**PE P-15:0_18:1**

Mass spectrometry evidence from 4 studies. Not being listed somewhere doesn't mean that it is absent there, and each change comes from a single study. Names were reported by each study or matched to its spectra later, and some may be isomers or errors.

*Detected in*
- ear skin (Mus musculus) | 2 studies
- HCT116 spheroids (Homo sapiens) | 1 study
- HT-29 spheroids (Homo sapiens) | 1 study
- lung (Mus musculus) | 1 study

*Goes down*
- ear skin of mice at 10 weeks of age | Spade vs wild type at 10 weeks | 2.2× (n=3)